**BOS complex subunit NCLN (I79_013824) in Cricetulus griseus**

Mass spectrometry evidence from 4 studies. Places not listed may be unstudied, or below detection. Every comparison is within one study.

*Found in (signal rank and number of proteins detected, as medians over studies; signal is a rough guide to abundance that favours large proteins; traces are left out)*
  CHO-K1GS cells [#740 of 4700 (1 study)]
  CHO-K1 cells [#1100 of 4400 (3 studies, 890 to 2000)]

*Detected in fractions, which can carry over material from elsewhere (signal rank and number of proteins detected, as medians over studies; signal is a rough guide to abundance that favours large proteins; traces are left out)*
  CHO cells, subcellular fractions pooled [#860 of 4600 (1 study)]